Title: Rab GTPase-binding effector protein 1 (Rabep1) in Mus musculus

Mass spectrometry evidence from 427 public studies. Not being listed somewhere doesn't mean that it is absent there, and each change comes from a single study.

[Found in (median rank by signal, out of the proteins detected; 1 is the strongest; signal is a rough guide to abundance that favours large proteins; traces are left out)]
MIN6 cells: #220 of 8300 (1 study)
C2C12 myoblasts: #170 of 1700 (1 study)
thalamus: #530 of 8800 (1 study)
spermatogonia: #700 of 7300 (1 study)
ML-1 cells: #730 of 7000 (1 study)
cultured hippocampal neurons: #640 of 4400 (1 study)
B16 cells: #750 of 5600 (1 study)
circle of Willis: #640 of 4000 (1 study)
cortical neurons (Mus musculus with West Nile virus): #730 of 4800 (1 study)
prefrontal cortex: #920 of 5600 (4 studies, 550 to 1300)
striatum: #930 of 5400 (8 studies, middle half 400 to 1900)
B16-F10 cells: #1100 of 7400 (1 study)
embryo head: #1100 of 7400 (1 study)
mini-oocytes: #1100 of 6000 (1 study)
liver sinusoidal endothelial cells: #1200 of 6500 (1 study)
spermatocytes: #1300 of 7000 (1 study)
forebrain: #1300 of 7600 (1 study)
E0771 cells: #1200 of 6000 (1 study)
diaphragm: #1300 of 6100 (1 study)
frontal cortex: #1200 of 5400 (2 studies, 610 to 1800)
lung adenocarcinoma cells: #1300 of 5500 (1 study)
N9 microglia: #1400 of 6300 (1 study)
ventral tegmental area: #1000 of 3200 (1 study)
Pfa1 cells: #1100 of 4100 (1 study)
oocytes: #1200 of 4700 (2 studies, 640 to 1800)
lymph node T cells: #1500 of 7000 (1 study)
lung fibroblasts: #1600 of 7100 (1 study)
fibroblasts: #1700 of 7900 (1 study)
LLC cells: #1500 of 5500 (1 study)
Hepa 1-6 cells: #1900 of 7800 (1 study)
cerebral cortex: #1500 of 4800 (14 studies, middle half 1100 to 2000)
olfactory bulb: #1300 of 3600 (3 studies, 720 to 1300)
skin fibroblasts: #1600 of 5400 (1 study)
hippocampal neurons: #1900 of 7300 (2 studies, 1600 to 2100)
hepatocytes: #1700 of 5800 (2 studies, 1100 to 2200)
mast cells: #1800 of 6600 (1 study)
neural retina: #1700 of 6200 (2 studies, 1500 to 2000)
glomeruli: #2200 of 9700 (1 study)
brain: #1600 of 5400 (39 studies, middle half 890 to 2000)
NSC-34 cells: #1800 of 6300 (1 study)
primary neurons: #2200 of 9200 (1 study)
MH22a cells: #1800 of 6300 (1 study)
lens fiber cells: #1100 of 2300 (1 study)
dorsal root ganglion: #2100 of 7900 (3 studies, 570 to 2300)
Y1 cells: #1400 of 3400 (1 study)
cortical astrocytes: #2000 of 6500 (1 study)
intestinal organoids: #1600 of 4600 (1 study)
cortical cultures: #1600 of 4200 (1 study)
cortical cultures (Mus musculus with Human alphaherpesvirus 1): #1600 of 4100 (1 study)
rectus femoris muscle: #1300 of 2700 (1 study)
dentate gyrus: #1600 of 3800 (2 studies, 1300 to 1900)
heart left ventricle: #1800 of 5000 (3 studies, 780 to 2100)
sciatic nerve: #1900 of 5500 (6 studies, 880 to 2600)
hypothalamus: #2000 of 6200 (6 studies, 300 to 2800)
hippocampus: #1700 of 4300 (34 studies, middle half 1100 to 2100)
testis: #2000 of 5900 (7 studies, 830 to 3700)
spinal cord stem cell cultures: #1900 of 4900 (1 study)
immortalized bone marrow-derived macrophages: #1900 of 4800 (4 studies, 1200 to 2000)
B cells: #2200 of 6800 (2 studies, 1200 to 3300)
cortical neurons: #2000 of 5500 (7 studies, 340 to 2200)
corpus callosum: #2000 of 5100 (2 studies, 1800 to 2100)
mixed forebrain culture: #1600 of 3300 (1 study)
podocytes: #2100 of 5500 (2 studies, 2000 to 2100)
medial prefrontal cortex: #1400 of 2400 (1 study)
head: #2100 of 5800 (1 study)
embryonic fibroblasts: #2300 of 6600 (14 studies, middle half 2100 to 3700)
C2C12 cells: #2400 of 7200 (1 study)
liver endothelial cells: #1800 of 4100 (1 study)
glomerular endothelial cells: #1800 of 4000 (1 study)
midbrain: #2100 of 5100 (1 study)
cerebellum: #2100 of 5500 (9 studies, middle half 1500 to 2700)
posterior presomitic mesoderm: #2500 of 7400 (1 study)
brainstem: #2100 of 5000 (2 studies, 1900 to 2200)
calvaria: #2000 of 4600 (1 study)
lung tumor: #2200 of 5500 (1 study)
embryo: #2300 of 5700 (1 study)
left ventricle: #2100 of 4900 (3 studies, 1200 to 3000)
hippocampal CA pyramidal cell layer: #1900 of 3800 (1 study)
peripheral nerve: #1600 of 2900 (1 study)
gastrocnemius muscle: #2100 of 4700 (2 studies, 1900 to 2200)
somites: #2600 of 7500 (1 study)
nucleus accumbens: #2200 of 5400 (1 study)
round spermatids: #2400 of 6100 (2 studies, 1200 to 3600)
embryonic cerebral cortex: #2400 of 6200 (2 studies, 2300 to 2500)
Th2 cells: #2600 of 7200 (2 studies, 1600 to 3600)
bone marrow-derived macrophages: #2400 of 6100 (9 studies, middle half 1800 to 3000)
reticulocytes: #1400 of 2000 (1 study)
ovary: #2600 of 6900 (2 studies, 2300 to 2900)
retina: #2100 of 4500 (11 studies, middle half 1200 to 2800)
NIH-3T3 cells: #2300 of 5300 (6 studies, 1300 to 3300)
pancreatic islets: #2700 of 7200 (4 studies, 2300 to 3800)
calvarial osteoblasts: #2300 of 4800 (1 study)
macrophages: #2400 of 5500 (2 studies, 2300 to 2500)
full-grown oocytes: #2100 of 4200 (1 study)
embryonic stem cells: #2400 of 5300 (13 studies, middle half 2000 to 2600)
liver: #2500 of 5700 (47 studies, middle half 1900 to 3500)
Ba/F3 cells: #2500 of 5700 (1 study)
forebrain excitatory neurons: #2300 of 4700 (1 study)
left atrium: #2500 of 5500 (1 study)
right ventricle: #2400 of 5100 (1 study)
right atrium: #2500 of 5500 (1 study)
anterior presomitic mesoderm: #2900 of 7500 (1 study)
Purkinje cells: #1700 of 2600 (1 study)
pancreatic cancer cells: #2900 of 7100 (1 study)
dentate gyrus granule cell layer: #2100 of 3700 (1 study)
ileum: #2700 of 6100 (1 study)
epididymal white adipose tissue: #2600 of 5500 (4 studies, 2300 to 4700)
preosteoclasts: #2600 of 5600 (1 study)
RAW264.7 cells: #2500 of 5100 (4 studies, 1200 to 3400)
spleen: #3200 of 8100 (7 studies, 1200 to 5300)
tenocytes: #2800 of 6200 (1 study)
cortico-hippocampal neurons: #2200 of 3800 (1 study)
heart: #2400 of 4500 (12 studies, middle half 1900 to 2900)
mesangial cells: #2200 of 3500 (1 study)
visceral adipose tissue: #3400 of 8700 (1 study)
subcutaneous adipose tissue: #3500 of 8700 (1 study)
activated B cells: #3300 of 7800 (2 studies, 3100 to 3400)
pluripotent stem cells: #3100 of 7000 (1 study)
colon (Mus musculus with Citrobacter rodentium): #2600 of 4700 (1 study)
neocortex: #2700 of 5100 (1 study)
brown adipose tissue: #2700 of 5300 (4 studies, 1600 to 3900)
IMG microglial cells: #3300 of 7700 (2 studies, 3000 to 3600)
jejunum: #3300 of 7600 (2 studies, 3200 to 3400)
lens: #2100 of 3200 (1 study)
spinal cord: #2200 of 3300 (3 studies, 1900 to 2700)
immortalized macrophages: #2700 of 4900 (1 study)
CD4+ T cells: #3200 of 7200 (4 studies, 2100 to 5300)
gonadal adipose tissue: #3000 of 6400 (1 study)
neural stem cells: #3100 of 6500 (2 studies, 1800 to 4300)
skeletal muscle: #2300 of 3700 (5 studies, 1300 to 3700)
Th17 cells: #3000 of 6000 (1 study)
cultured microglia: #3300 of 7000 (1 study)
BV-2 cells: #3100 of 6200 (3 studies, 1700 to 3500)
intestine: #3400 of 7800 (2 studies, 2000 to 4900)
gonadal white adipocytes: #3400 of 7600 (1 study)
brain endothelial cells: #2600 of 4300 (4 studies, 980 to 4400)
kidney glomerulus: #3700 of 8800 (1 study)
reprogrammed hepatocytes: #2400 of 3800 (1 study)
activated CD4+ T cells: #2800 of 4800 (1 study)
peritoneal mast cells: #2700 of 4700 (1 study)
pelvis: #3100 of 6100 (1 study)
intestinal crypts: #2600 of 4100 (1 study)
lung: #3200 of 6000 (12 studies, middle half 2700 to 4200)
bEnd.3 cells: #3100 of 5600 (1 study)
cortex: #3100 of 5400 (2 studies, 1800 to 4300)
astrocytes: #3500 of 6800 (2 studies, 2400 to 4600)
proximal colon: #3300 of 5900 (1 study)
kidney: #3200 of 5800 (6 studies, 1800 to 5400)
activated splenocytes: #3000 of 5000 (1 study)
CD8+ T cells: #3600 of 6800 (9 studies, middle half 2600 to 3800)
MutuDC cells: #3500 of 6400 (1 study)
morula: #2800 of 4300 (2 studies, 2000 to 3700)
femur: #3400 of 6200 (1 study)
neuroblastoma tumor: #3900 of 8200 (2 studies, 2800 to 5000)
cancer-associated fibroblasts: #3200 of 5500 (1 study)
mIMCD-3 cells: #3100 of 5100 (2 studies, 2900 to 3400)
blood progenitor cells: #4000 of 8300 (1 study)
subcutaneous white adipose tissue: #3700 of 7100 (2 studies, 2600 to 4800)
large intestine: #3800 of 7300 (1 study)
glomerulus: #3600 of 6300 (3 studies, 3500 to 4000)
gastruloids: #3200 of 5000 (1 study)
microglia: #3600 of 6300 (7 studies, 2800 to 5000)
Neuro-2a cells: #3900 of 7200 (2 studies, 3500 to 4300)
AML12 cells: #3500 of 5800 (2 studies, 2800 to 4300)
pericytes: #3300 of 5000 (1 study)
hepatoma cells: #4300 of 8600 (1 study)
distal colon: #3600 of 6000 (1 study)
cytotoxic T cells: #3900 of 6700 (4 studies, 3300 to 4000)
forearm bone: #3800 of 6400 (1 study)
cardiac outflow tract: #3800 of 6200 (1 study)
peritoneal exudate cells: #3300 of 4700 (1 study)
iKras PDAC cells: #3500 of 5100 (1 study)
T cells: #4000 of 6800 (2 studies, 3500 to 4600)
colon epithelial cells: #3900 of 6200 (2 studies, 3000 to 4800)
J774A.1 cells: #3800 of 5900 (1 study)
CGR8 cells: #3900 of 6000 (1 study)
muscle stem cells: #4200 of 6900 (1 study)
BMA3.1A7 cells: #3800 of 5500 (1 study)
primary myoblasts: #4000 of 6000 (1 study)
γδT17 cells: #4100 of 6100 (1 study)
small cell lung cancer cells: #3900 of 5700 (1 study)
bone marrow: #4600 of 7600 (2 studies, 4400 to 4900)
splenic red pulp macrophages: #4300 of 6400 (1 study)
adipose tissue: #4400 of 6500 (1 study)
spinal cord macrophages: #5000 of 8400 (1 study)
thoracic aorta: #4900 of 7900 (1 study)
stomach: #4800 of 7400 (2 studies, 4200 to 5400)
thymus: #5300 of 8000 (1 study)

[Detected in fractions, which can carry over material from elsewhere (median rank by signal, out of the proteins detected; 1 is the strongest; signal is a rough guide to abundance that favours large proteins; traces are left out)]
liver, extracellular matrix: #290 of 2800 (1 study)
cerebral cortex, cytosol: #700 of 8200 (1 study)
cerebral cortex, synaptoneurosomes: #740 of 8600 (1 study)
hippocampus, cytosol: #750 of 7800 (1 study)
cerebral cortex, synaptosomes: #1100 of 6400 (2 studies, 850 to 1400)
hippocampus, synaptosomes: #1300 of 6400 (2 studies, 830 to 1700)
brain microvessels, microvascular fragments: #1500 of 9100 (1 study)
heart left ventricle, soluble fraction: #1300 of 5500 (1 study)
brain, synaptoneurosomes: #1200 of 4300 (1 study)
striatum, synaptosomes: #1900 of 7800 (1 study)

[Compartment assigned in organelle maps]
cytoplasm: liver

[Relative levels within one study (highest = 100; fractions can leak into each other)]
brain 100, liver 48, kidney 34
BV-2 cells 100, cultured microglia 86, microglia 33
brain 100, liver 48, kidney 39
brain 100, liver 61, heart 58, subcutaneous white adipose tissue 54, down to bone marrow 23
dorsal spinal cord 100, dorsal root ganglion 29, sciatic nerve 26, paw skin 5
fractions of neural stem cells: cytosol 100, whole 52, nucleus 19

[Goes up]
trametinib plus nintedanib (3 days) vs untreated — secreted proteins in concentrated culture supernatant of mouse 9091 pancreatic cancer cells — 2.5x (n=3)
trametinib plus nintedanib (7 days) vs untreated — secreted proteins in concentrated culture supernatant of mouse 9091 pancreatic cancer cells — 2.7x (n=3)
mTOR inhibitor (5 days) vs normal E4.5 — single pre-implantation mouse embryos — 1.9x (n=4)
FOXO inhibitor vs none, both with L-carnitine under mTOR inhibitor for 5 days — single pre-implantation mouse embryos — 1.8x (n=5)
CD3/CD28 activation for 48 h vs non-stimulated, empty vector — primary CD4+ T cells from mice transduced with an empty vector — 1.7x (n=4)
8 weeks high-fat diet vs 8 weeks regular chow — epididymal visceral white adipose tissue of mice — quantified only in HFD 8 wk (n=5)
4 weeks high-fat diet then 4 weeks chow vs 8 weeks regular chow — epididymal visceral white adipose tissue of mice — quantified only in HFD then chow (n=5)
high-fat diet-induced obesity vs chow-fed control — inguinal white adipose tissue of adult male C57BL/6J mice — 2.4x (n=5)
ethanol vs untreated, in wild-type cells — mouse kidney medullary (KM) cells — quantified only in WT EtOH (n=3)
ethanol vs untreated, in Bbs4 knockout cells — mouse kidney medullary (KM) cells — quantified only in Bbs4 KO EtOH (n=3)
postnatal day 30 vs postnatal day 1, wild type — whole lenses of postnatal day 30 C57BL/6J mice vs whole lenses of postnatal day 1 C57BL/6J mice — 1.7x (n=3)
Ndufs4 knockout vs non-targeting control — allograft tumors of mouse melanoma cells grown in C57BL/6 mice — 1.7x (n=4)
4F mini-oocytes (day 21) vs in vivo fully grown oocytes — oocyte-like cells (mini-oocytes) induced in culture from mouse embryonic stem cells vs fully grown oocytes collected from ovaries of mice — 4.3x (n=3)
8F mini-oocytes (day 21) vs in vivo fully grown oocytes — oocyte-like cells (mini-oocytes) induced in culture from mouse embryonic stem cells vs fully grown oocytes collected from ovaries of mice — 2.8x (n=3)
IFN-γ activation vs resting — phagosomes isolated from RAW264.7 mouse macrophages — 4.3x (n=3)
zygotene vs leptotene spermatocytes — sorted male germ cells from mouse testis — 1.6x (n=3)
4 weeks vs 1 week of age — spleen of C57BL/6J mice — 1.7x (n=10)

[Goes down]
voluntary wheel running vs sedentary, female mice at ZT16 — biceps femoris muscle of young mice — 4.5x (n=3)
serum/LIF steady state vs 2iL ground state — mouse E14Tg2a embryonic stem cells — 1.8x (n=3)
postnatal day 15 vs day 10 — oocytes isolated from mouse ovaries — 2.4x (n=6)
24 h 2D culture of primary hepatocytes vs whole liver — primary hepatocytes isolated from liver of adult male C57BL/6NTac mice and 2D-cultured vs liver of adult male C57BL/6NTac mice — 2.5x (n=8)
R6/2 vs non-carrier, both with astrocyte-targeted ZFP — striatum of mice — quantified only in Astrocyte ZFP wild-type striatum (n=3)

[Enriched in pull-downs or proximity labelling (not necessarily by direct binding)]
TH-Cre;Rosa26-TurboID biotinylated-protein pull-down vs wild-type without TurboID — streptavidin pull-downs from brainstem of adult mice — quantified only in TurboID mice (n=3)
anti-GR pull-down vs IgG pull-down, in wild-type cells — anti-GR ChIP pull-downs from mouse embryonic fibroblasts — 220x (n=3)
Anxa1-Cre APEX2 pull-down vs Cre-negative control, Lrrk2 G2019S vehicle — streptavidin pull-downs of APEX2-biotinylated proteins from the substantia nigra pars compacta of adult mice with Anxa1-Cre-targeted dopamine neurons — quantified only in G2019S vehicle (n=3)

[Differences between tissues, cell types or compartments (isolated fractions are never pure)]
isolated brain endothelial cells vs full brain tissue — Mus musculus — 2.1x lower (n=4)
dorsal spinal cord vs dorsal root ganglia — Mus musculus — 3.4x higher (n=6)
kidney vs brain — Mus musculus — 3x lower (n=2)
kidney vs brain — Mus musculus — 2.6x lower (n=2)
liver vs brain — Mus musculus — 2.1x lower (n=2)
mesangial cells vs endothelial cells — Mus musculus — 1.6x lower (n=5)
nucleus vs whole cell input — mouse neural stem cells — 2.7x lower (n=4)
nucleus vs cytosol — mouse neural stem cells — 5.2x lower (n=4)
sorted mast cells vs total peritoneal exudate cells — Mus musculus — 2.4x higher (n=6)

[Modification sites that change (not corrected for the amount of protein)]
S393 phosphorylation (O35551): chronic insulin vs untreated, both insulin-stimulated — mouse 3T3-L1 adipocytes differentiated in culture — 2x higher (n=4)
S393 phosphorylation (O35551): HBSS starvation (1 h) vs fed DMEM, in ULK1-re-expressing cells — ULK1/ULK2 double knockout mouse embryonic fibroblasts — 1.5x higher (n=5)
S393 phosphorylation (O35551): human ULK1 re-expression vs vector control, both starved in HBSS — ULK1/ULK2 double knockout mouse embryonic fibroblasts — 5.4x higher (n=5)
S407 phosphorylation (O35551): chronic insulin vs untreated, both insulin-stimulated — mouse 3T3-L1 adipocytes differentiated in culture — 1.8x higher (n=4)
S407 phosphorylation (O35551): JAK2 V617F vs wild-type JAK2, both untreated — mouse Ba/F3 pro-B cells expressing JAK2 — 1.5x higher (n=4)
S407 phosphorylation (O35551): Ybx1 shRNA knockdown vs non-targeting shRNA — mouse Ba/F3 pro-B cells expressing JAK2 V617F — 4.7x higher (n=4)
S407 phosphorylation (O35551): P301S (PS19) tauopathy model vs wild type — brain (anterior left hemisphere) of mice — 1.6x higher (n=4)
S410 phosphorylation (O35551): chronic insulin vs untreated, both insulin-stimulated — mouse 3T3-L1 adipocytes differentiated in culture — 1.7x higher (n=4)
S410 phosphorylation (O35551): HBSS starvation (1 h) vs fed DMEM, in ULK1-re-expressing cells — ULK1/ULK2 double knockout mouse embryonic fibroblasts — 1.7x lower (n=5)
S416 phosphorylation (O35551): 4OHT induction of cRAF-ErT2 (2 h) vs non-induced, both with DMSO — Erk1-knockout, Erk2-null mouse embryonic stem cells expressing analogue-sensitive Erk2 Q103A and inducible cRAF-ErT2 — 1.3x lower (n=3)
T340 phosphorylation (O35551): pilocarpine-induced status epilepticus vs mock treatment, both 4 h after, diazepam given to both — hippocampus of adult male C57BL/6N mice — 1.6x higher (n=4)
T408 phosphorylation (O35551): hepatocyte Lkb1 knockout vs wild type, fasted — liver of adult male fasted mice with inducible hepatocyte-specific Lkb1 deletion or Cre-negative Lkb1 flox littermate controls — quantified only in WT fasted (n=4)
T413 phosphorylation (O35551): high KCl (56 mM, 5 min) vs low KCl (5.6 mM, 5 min) — cultured hippocampal neurons from mouse embryos (DIV21) — 1.4x lower (n=4)